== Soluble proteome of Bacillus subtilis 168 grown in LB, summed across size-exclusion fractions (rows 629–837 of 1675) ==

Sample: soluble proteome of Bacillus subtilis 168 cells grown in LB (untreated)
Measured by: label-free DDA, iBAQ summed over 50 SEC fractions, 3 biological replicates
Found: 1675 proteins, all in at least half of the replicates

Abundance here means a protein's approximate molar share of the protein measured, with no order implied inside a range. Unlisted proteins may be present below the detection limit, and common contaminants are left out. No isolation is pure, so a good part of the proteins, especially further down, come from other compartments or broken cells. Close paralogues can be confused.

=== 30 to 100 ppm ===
{"gene_name": "alsD", "accession": "Q04777", "name": "Alpha-acetolactate decarboxylase"}
{"gene_name": "argF", "accession": "P18186", "name": "Ornithine carbamoyltransferase"}
{"gene_name": "azr", "accession": "O07529", "name": "FMN-dependent NADPH-azoreductase"}
{"gene_name": "bdbD", "accession": "O32218", "name": "Disulfide bond formation protein D"}
{"gene_name": "bglC", "accession": "P42403", "name": "Aryl-phospho-beta-D-glucosidase BglC"}
{"gene_name": "cccB", "accession": "O34594", "name": "Cytochrome c-551"}
{"gene_name": "ccdB", "accession": "P45709", "name": "Protein CcdB"}
{"gene_name": "coaA", "accession": "P54556", "name": "Pantothenate kinase"}
{"gene_name": "cshB", "accession": "P54475", "name": "DEAD-box ATP-dependent RNA helicase CshB"}
{"gene_name": "cysI", "accession": "O32213", "name": "Sulfite reductase [NADPH] hemoprotein beta-component"}
{"gene_name": "cysJ", "accession": "O32214", "name": "Sulfite reductase [NADPH] flavoprotein alpha-component"}
{"gene_name": "czrA", "accession": "O31844", "name": "HTH-type transcriptional repressor CzrA"}
{"gene_name": "darB", "accession": "O31698", "name": "Cyclic di-AMP receptor B"}
{"gene_name": "dat", "accession": "O07597", "name": "D-alanine aminotransferase"}
{"gene_name": "degU", "accession": "P13800", "name": "Transcriptional regulatory protein DegU"}
{"gene_name": "dhbB", "accession": "P45743", "name": "Isochorismatase"}
{"gene_name": "dltD", "accession": "P39578", "name": "Protein DltD"}
{"gene_name": "dnaX", "accession": "P09122", "name": "DNA polymerase III subunit tau"}
{"gene_name": "dxs", "accession": "P54523", "name": "1-deoxy-D-xylulose-5-phosphate synthase"}
{"gene_name": "fabZ", "accession": "P94584", "name": "3-hydroxyacyl-[acyl-carrier-protein] dehydratase FabZ"}
{"gene_name": "fadE", "accession": "O32176", "name": "Probable acyl-CoA dehydrogenase"}
{"gene_name": "fhuD", "accession": "P37580", "name": "Iron(3+)-hydroxamate-binding protein FhuD"}
{"gene_name": "flgG", "accession": "P23446", "name": "Flagellar basal-body rod protein FlgG"}
{"gene_name": "fliS", "accession": "P39739", "name": "Flagellar secretion chaperone FliS"}
{"gene_name": "ftsE", "accession": "O34814", "name": "Cell division ATP-binding protein FtsE"}
{"gene_name": "galK", "accession": "P39574", "name": "Galactokinase"}
{"gene_name": "gcvPA", "accession": "P54376", "name": "Probable glycine dehydrogenase (decarboxylating) subunit 1"}
{"gene_name": "gcvT", "accession": "P54378", "name": "Aminomethyltransferase"}
{"gene_name": "glcD", "accession": "P94535", "name": "Glycolate oxidase subunit GlcD"}
{"gene_name": "glpP", "accession": "P30300", "name": "Glycerol uptake operon antiterminator regulatory protein"}
{"gene_name": "gltC", "accession": "P20668", "name": "Transcriptional dual regulator GltC"}
{"gene_name": "glvA", "accession": "P54716", "name": "Maltose-6'-phosphate glucosidase"}
{"gene_name": "gmuD", "accession": "O05508", "name": "6-phospho-beta-glucosidase GmuD"}
{"gene_name": "hemZ", "accession": "Q796V8", "name": "Oxygen-independent coproporphyrinogen-III oxidase-like protein HemZ"}
{"gene_name": "hepS", "accession": "P31112", "name": "Heptaprenyl diphosphate synthase component 1"}
{"gene_name": "hepT", "accession": "P31114", "name": "Heptaprenyl diphosphate synthase component 2"}
{"gene_name": "hom", "accession": "P19582", "name": "Homoserine dehydrogenase"}
{"gene_name": "htpX", "accession": "O31657", "name": "Protease HtpX homolog"}
{"gene_name": "htrB", "accession": "Q9R9I1", "name": "Serine protease Do-like HtrB"}
{"gene_name": "iolC", "accession": "P42414", "name": "5-dehydro-2-deoxygluconokinase"}
{"gene_name": "iolD", "accession": "P42415", "name": "3D-(3,5/4)-trihydroxycyclohexane-1,2-dione hydrolase"}
{"gene_name": "iolI", "accession": "P42419", "name": "Inosose isomerase"}
{"gene_name": "katA", "accession": "P26901", "name": "Vegetative catalase"}
{"gene_name": "kbl", "accession": "O31777", "name": "8-amino-7-oxononanoate synthase 1"}
{"gene_name": "ktrC", "accession": "P39760", "name": "Ktr system potassium uptake protein C"}
{"gene_name": "lipM", "accession": "P54511", "name": "Octanoyltransferase LipM"}
{"gene_name": "lplJ", "accession": "O07608", "name": "Lipoate-protein ligase LplJ"}
{"gene_name": "lrgB", "accession": "P94516", "name": "Antiholin-like protein LrgB"}
{"gene_name": "lutA", "accession": "O07020", "name": "Lactate utilization protein A"}
{"gene_name": "lysC", "accession": "P08495", "name": "Aspartokinase 2"}
{"gene_name": "lytC", "accession": "Q02114", "name": "N-acetylmuramoyl-L-alanine amidase LytC"}
{"gene_name": "manA", "accession": "O31646", "name": "Mannose-6-phosphate isomerase ManA"}
{"gene_name": "map", "accession": "P19994", "name": "Methionine aminopeptidase 1"}
{"gene_name": "mapB", "accession": "O34484", "name": "Methionine aminopeptidase 2"}
{"gene_name": "mccB", "accession": "O05394", "name": "Cystathionine gamma-lyase"}
{"gene_name": "mcpA", "accession": "P39214", "name": "Methyl-accepting chemotaxis protein McpA"}
{"gene_name": "mcsB", "accession": "P37570", "name": "Protein-arginine kinase"}
{"gene_name": "mecB", "accession": "P50734", "name": "Adapter protein MecA 2"}
{"gene_name": "menG", "accession": "P31113", "name": "Demethylmenaquinone methyltransferase"}
{"gene_name": "metAA", "accession": "P54167", "name": "Homoserine O-acetyltransferase"}
{"gene_name": "misCA", "accession": "Q01625", "name": "Membrane protein insertase MisCA"}
{"gene_name": "mnmM", "accession": "O34614", "name": "tRNA (mnm(5)s(2)U34)-methyltransferase"}
{"gene_name": "moaC", "accession": "O05520", "name": "Cyclic pyranopterin monophosphate synthase"}
{"gene_name": "msmX", "accession": "P94360", "name": "Oligosaccharides import ATP-binding protein MsmX"}
{"gene_name": "mtnE", "accession": "O31665", "name": "L-glutamine--4-(methylsulfanyl)-2-oxobutanoate aminotransferase"}
{"gene_name": "mtnU", "accession": "O31664", "name": "2-oxoglutaramate amidase"}
{"gene_name": "murQ", "accession": "Q45582", "name": "N-acetylmuramic acid 6-phosphate etherase"}
{"gene_name": "mutS", "accession": "P49849", "name": "DNA mismatch repair protein MutS"}
{"gene_name": "mutY", "accession": "O31584", "name": "Adenine DNA glycosylase"}
{"gene_name": "ndoA", "accession": "P96622", "name": "Endoribonuclease EndoA"}
{"gene_name": "ndoAI", "accession": "P96621", "name": "Antitoxin EndoAI"}
{"gene_name": "nfo", "accession": "P54476", "name": "Probable endonuclease 4"}
{"gene_name": "nfrA2", "accession": "P94424", "name": "FMN reductase [NAD(P)H]"}
{"gene_name": "nusG", "accession": "Q06795", "name": "Transcription termination/antitermination protein NusG"}
{"gene_name": "opuAC", "accession": "P46922", "name": "Glycine betaine-binding protein OpuAC"}
{"gene_name": "panB", "accession": "P52996", "name": "3-methyl-2-oxobutanoate hydroxymethyltransferase"}
{"gene_name": "panE", "accession": "O34661", "name": "2-dehydropantoate 2-reductase"}
{"gene_name": "pbpC", "accession": "P42971", "name": "Penicillin-binding protein 3"}
{"gene_name": "pcrA", "accession": "O34580", "name": "ATP-dependent DNA helicase PcrA"}
{"gene_name": "pdhI", "accession": "Q45063", "name": "Pyruvate dehydrogenase inhibitor"}
{"gene_name": "pdxT", "accession": "P37528", "name": "Pyridoxal 5'-phosphate synthase subunit PdxT"}
{"gene_name": "pncA", "accession": "O32091", "name": "Uncharacterized isochorismatase family protein PncA"}
{"gene_name": "polC", "accession": "P13267", "name": "DNA polymerase III PolC-type"}
{"gene_name": "ponA", "accession": "P39793", "name": "Penicillin-binding protein 1A/1B"}
{"gene_name": "prkC", "accession": "O34507", "name": "Serine/threonine-protein kinase PrkC"}
{"gene_name": "prpC", "accession": "O34779", "name": "Protein phosphatase PrpC"}
{"gene_name": "purE", "accession": "P12044", "name": "N5-carboxyaminoimidazole ribonucleotide mutase"}
{"gene_name": "purH", "accession": "P12048", "name": "Bifunctional purine biosynthesis protein PurH"}
{"gene_name": "putC", "accession": "P94391", "name": "1-pyrroline-5-carboxylate dehydrogenase 2"}
{"gene_name": "pxpA", "accession": "P42963", "name": "5-oxoprolinase subunit A"}
{"gene_name": "rapB", "accession": "P70962", "name": "Response regulator aspartate phosphatase B"}
{"gene_name": "rapG", "accession": "O32294", "name": "Regulatory protein RapG"}
{"gene_name": "rapJ", "accession": "O34327", "name": "Response regulator aspartate phosphatase J"}
{"gene_name": "rbfA", "accession": "P32731", "name": "Ribosome-binding factor A"}
{"gene_name": "rbsC", "accession": "P36948", "name": "Ribose import permease protein RbsC"}
{"gene_name": "rimM", "accession": "O31740", "name": "Ribosome maturation factor RimM"}
{"gene_name": "rlmP", "accession": "P94538", "name": "23S rRNA (guanosine(2553)-2'-O)-methyltransferase RlmP"}
{"gene_name": "rnr", "accession": "O32231", "name": "Ribonuclease R"}
{"gene_name": "rny", "accession": "O31774", "name": "Ribonuclease Y"}
{"gene_name": "rnz", "accession": "P54548", "name": "Ribonuclease Z"}
{"gene_name": "rocA", "accession": "P39634", "name": "1-pyrroline-5-carboxylate dehydrogenase"}
{"gene_name": "rocF", "accession": "P39138", "name": "Arginase"}
{"gene_name": "rpe", "accession": "O34557", "name": "Ribulose-phosphate 3-epimerase"}
{"gene_name": "rph", "accession": "O34309", "name": "Rifampicin phosphotransferase"}
{"gene_name": "rqcP", "accession": "P37557", "name": "RQC P-site tRNA stabilizing factor"}
{"gene_name": "rsbU", "accession": "P40399", "name": "Phosphoserine phosphatase RsbU"}
{"gene_name": "rsmA", "accession": "P37468", "name": "Ribosomal RNA small subunit methyltransferase A"}
{"gene_name": "ruvA", "accession": "O05392", "name": "Holliday junction branch migration complex subunit RuvA"}
{"gene_name": "sat", "accession": "O34764", "name": "Sulfate adenylyltransferase"}
{"gene_name": "secDF", "accession": "O32047", "name": "Protein translocase subunit SecDF"}
{"gene_name": "sepF", "accession": "O31728", "name": "Cell division protein SepF"}
{"gene_name": "spo0B", "accession": "P06535", "name": "Sporulation initiation phosphotransferase B"}
{"gene_name": "sppA", "accession": "O34525", "name": "Putative signal peptide peptidase SppA"}
{"gene_name": "sunI", "accession": "O31989", "name": "Sublancin immunity protein SunI"}
{"gene_name": "swrC", "accession": "O31501", "name": "Swarming motility protein SwrC"}
{"gene_name": "tagU", "accession": "Q02115", "name": "Polyisoprenyl-teichoic acid--peptidoglycan teichoic acid transferase TagU"}
{"gene_name": "tagV", "accession": "P96499", "name": "Polyisoprenyl-teichoic acid--peptidoglycan teichoic acid transferase TagV"}
{"gene_name": "tasA", "accession": "P54507", "name": "Major biofilm matrix component"}
{"gene_name": "thyA1", "accession": "P0CI79", "name": "Thymidylate synthase 1"}
{"gene_name": "topB", "accession": "P96583", "name": "DNA topoisomerase 3"}
{"gene_name": "tpx", "accession": "P80864", "name": "Thiol peroxidase"}
{"gene_name": "truB", "accession": "P32732", "name": "tRNA pseudouridine synthase B"}
{"gene_name": "tsaD", "accession": "O05518", "name": "tRNA N6-adenosine threonylcarbamoyltransferase"}
{"gene_name": "tyrA", "accession": "P20692", "name": "Prephenate dehydrogenase"}
{"gene_name": "uvrB", "accession": "P37954", "name": "UvrABC system protein B"}
{"gene_name": "xpt", "accession": "P42085", "name": "Xanthine phosphoribosyltransferase"}
{"gene_name": "yabA", "accession": "P37542", "name": "Replication initiation control protein YabA"}
{"gene_name": "yabN", "accession": "P37556", "name": "Uncharacterized protein YabN"}
{"gene_name": "yabR", "accession": "P37560", "name": "Uncharacterized protein YabR"}
{"gene_name": "yacO", "accession": "Q06753", "name": "Putative TrmH family tRNA/rRNA methyltransferase YacO"}
{"gene_name": "ybeY", "accession": "P46347", "name": "Endoribonuclease YbeY"}
{"gene_name": "ycbG", "accession": "P42239", "name": "Uncharacterized HTH-type transcriptional regulator YcbG"}
{"gene_name": "yccF", "accession": "O34478", "name": "Uncharacterized protein YccF"}
{"gene_name": "yckB", "accession": "P42400", "name": "Probable ABC transporter extracellular-binding protein YckB"}
{"gene_name": "yclQ", "accession": "P94421", "name": "Petrobactin-binding protein YclQ"}
{"gene_name": "ycsA", "accession": "P42958", "name": "Probable tartrate dehydrogenase/decarboxylase"}
{"gene_name": "ycsE", "accession": "P42962", "name": "5-amino-6-(5-phospho-D-ribitylamino)uracil phosphatase YcsE"}
{"gene_name": "ycsN", "accession": "P42972", "name": "Uncharacterized oxidoreductase YcsN"}
{"gene_name": "ydbJ", "accession": "P96605", "name": "Uncharacterized ABC transporter ATP-binding protein YdbJ"}
{"gene_name": "ydfG", "accession": "P96684", "name": "Uncharacterized protein YdfG"}
{"gene_name": "ydgG", "accession": "P96705", "name": "Uncharacterized HTH-type transcriptional regulator YdgG"}
{"gene_name": "ydgH", "accession": "P96706", "name": "Putative membrane protein YdgH"}
{"gene_name": "ydhC", "accession": "O05494", "name": "Uncharacterized HTH-type transcriptional regulator YdhC"}
{"gene_name": "ydiO", "accession": "O34939", "name": "Type II methyltransferase M1.BsuMI"}
{"gene_name": "ydiS", "accession": "O34885", "name": "Type II restriction enzyme BsuMI component YdiS"}
{"gene_name": "ydjP", "accession": "O34592", "name": "AB hydrolase superfamily protein YdjP"}
{"gene_name": "yerH", "accession": "O34629", "name": "Uncharacterized lipoprotein YerH"}
{"gene_name": "yfhC", "accession": "O31571", "name": "Putative NAD(P)H nitroreductase YfhC"}
{"gene_name": "yfiI", "accession": "P94437", "name": "Uncharacterized oxidoreductase YfiI"}
{"gene_name": "yfmP", "accession": "O06474", "name": "HTH-type transcriptional regulator YfmP"}
{"gene_name": "yfmQ", "accession": "O06475", "name": "Uncharacterized protein YfmQ"}
{"gene_name": "yhdR", "accession": "O07587", "name": "Putative aspartate aminotransferase YhdR"}
{"gene_name": "yhfQ", "accession": "C0SP94", "name": "Putative ABC transporter substrate-binding lipoprotein YhfQ"}
{"gene_name": "ykpB", "accession": "O31717", "name": "Uncharacterized oxidoreductase YkpB"}
{"gene_name": "ykuR", "accession": "O34916", "name": "N-acetyldiaminopimelate deacetylase"}
{"gene_name": "ykzF", "accession": "O31697", "name": "Uncharacterized protein YkzF"}
{"gene_name": "ykzT", "accession": "C0H406", "name": "Uncharacterized protein YkzT"}
{"gene_name": "ylmE", "accession": "O31727", "name": "Pyridoxal phosphate homeostasis protein"}
{"gene_name": "yloC", "accession": "O34441", "name": "Endoribonuclease YloC"}
{"gene_name": "ylxM", "accession": "P37104", "name": "UPF0122 protein YlxM"}
{"gene_name": "ynbB", "accession": "P94479", "name": "Uncharacterized protein YnbB"}
{"gene_name": "yneF", "accession": "P45708", "name": "UPF0154 protein YneF"}
{"gene_name": "yocC", "accession": "O35042", "name": "Uncharacterized protein YocC"}
{"gene_name": "yocD", "accession": "O35046", "name": "Putative carboxypeptidase YocD"}
{"gene_name": "yodJ", "accession": "O34866", "name": "Putative carboxypeptidase YodJ"}
{"gene_name": "yopR", "accession": "O34558", "name": "SPbeta prophage-derived uncharacterized protein YopR"}
{"gene_name": "yozE", "accession": "O31864", "name": "UPF0346 protein YozE"}
{"gene_name": "ypcP", "accession": "P54161", "name": "5'-3' exonuclease"}
{"gene_name": "ypfA", "accession": "P38491", "name": "Uncharacterized protein YpfA"}
{"gene_name": "ypjQ", "accession": "P54173", "name": "Uncharacterized protein YpjQ"}
{"gene_name": "ypoP", "accession": "P54182", "name": "Uncharacterized HTH-type transcriptional regulator YpoP"}
{"gene_name": "yppF", "accession": "P50834", "name": "Uncharacterized protein YppF"}
{"gene_name": "ypsC", "accession": "P50840", "name": "Putative RNA methyltransferase YpsC"}
{"gene_name": "yqeG", "accession": "P54452", "name": "Probable phosphatase YqeG"}
{"gene_name": "yqeH", "accession": "P54453", "name": "Uncharacterized protein YqeH"}
{"gene_name": "yqiS", "accession": "P54530", "name": "Probable phosphate butyryltransferase"}
{"gene_name": "yqzD", "accession": "O32022", "name": "Uncharacterized protein YqzD"}
{"gene_name": "yraA", "accession": "O06006", "name": "Putative cysteine protease YraA"}
{"gene_name": "yslB", "accession": "P42955", "name": "Uncharacterized protein YslB"}
{"gene_name": "ytiB", "accession": "O34872", "name": "Putative carbonic anhydrase YtiB"}
{"gene_name": "yttA", "accession": "Q795Q5", "name": "Uncharacterized membrane protein YttA"}
{"gene_name": "ytxK", "accession": "P37876", "name": "Uncharacterized protein YtxK"}
{"gene_name": "yuaE", "accession": "O32078", "name": "Uncharacterized protein YuaE"}
{"gene_name": "yugG", "accession": "O05236", "name": "Uncharacterized HTH-type transcriptional regulator YugG"}
{"gene_name": "yugH", "accession": "Q795M6", "name": "Putative aminotransferase YugH"}
{"gene_name": "yunD", "accession": "O32133", "name": "Uncharacterized metallophosphoesterase YunD"}
{"gene_name": "yurQ", "accession": "O32158", "name": "Uncharacterized protein YurQ"}
{"gene_name": "yurR", "accession": "O32159", "name": "Uncharacterized oxidoreductase YurR"}
{"gene_name": "yusV", "accession": "O32188", "name": "Probable siderophore transport system ATP-binding protein YusV"}
{"gene_name": "yuxG", "accession": "P40747", "name": "Uncharacterized oxidoreductase YuxG"}
{"gene_name": "yuxO", "accession": "P14205", "name": "Putative esterase ComA2"}
{"gene_name": "yvaG", "accession": "O32229", "name": "Uncharacterized oxidoreductase YvaG"}
{"gene_name": "yvbT", "accession": "O32254", "name": "Uncharacterized protein YvbT"}
{"gene_name": "yvcI", "accession": "O06972", "name": "Uncharacterized Nudix hydrolase YvcI"}
{"gene_name": "yvdD", "accession": "O06986", "name": "LOG family protein YvdD"}
{"gene_name": "yvgN", "accession": "O32210", "name": "Glyoxal reductase"}
{"gene_name": "yvrC", "accession": "O34805", "name": "Uncharacterized ABC transporter substrate-binding lipoprotein YvrC"}
{"gene_name": "ywbC", "accession": "P39586", "name": "Uncharacterized protein YwbC"}
{"gene_name": "ywcH", "accession": "P39606", "name": "Uncharacterized protein YwcH"}
{"gene_name": "ywhA", "accession": "P70993", "name": "Uncharacterized HTH-type transcriptional regulator YwhA"}
{"gene_name": "ywjG", "accession": "P06629", "name": "Uncharacterized protein YwjG"}
{"gene_name": "ywlG", "accession": "P39157", "name": "UPF0340 protein YwlG"}
{"gene_name": "ywoC", "accession": "P94573", "name": "Uncharacterized isochorismatase family protein YwoC"}
{"gene_name": "ywzC", "accession": "O32280", "name": "UPF0741 protein YwzC"}
{"gene_name": "yxeB", "accession": "P54941", "name": "Iron(3+)-hydroxamate-binding protein YxeB"}
{"gene_name": "yxjG", "accession": "P42318", "name": "Uncharacterized protein YxjG"}
{"gene_name": "yyaL", "accession": "P37512", "name": "Uncharacterized protein YyaL"}
{"gene_name": "yybJ", "accession": "P37494", "name": "Uncharacterized ABC transporter ATP-binding protein YybJ"}
{"gene_name": "yydK", "accession": "Q45591", "name": "Uncharacterized HTH-type transcriptional regulator YydK"}